PG 16:0_18:3

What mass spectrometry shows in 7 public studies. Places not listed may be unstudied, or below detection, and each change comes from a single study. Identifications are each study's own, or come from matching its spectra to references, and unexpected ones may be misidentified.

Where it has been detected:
aerial parts (Arabidopsis thaliana) — 1 study
shoot (Arabidopsis thaliana) — 1 study
skeletal muscle (Danio rerio) — 1 study
fruit (Fragaria x ananassa) — 1 study
RCC4 cells (Homo sapiens) — 1 study
leaf (Lactuca sativa) — 1 study
lung airways (Mus musculus) — 1 study
liver (Mus musculus) — 1 study
cultured cells (Mycoplasma mycoides) — 1 study
leaf (Ocimum basilicum) — 1 study
aerial parts (Oryza sativa) — 1 study
fruit (Solanum lycopersicum) — 1 study
aerial parts (Solanum melongena) — 1 study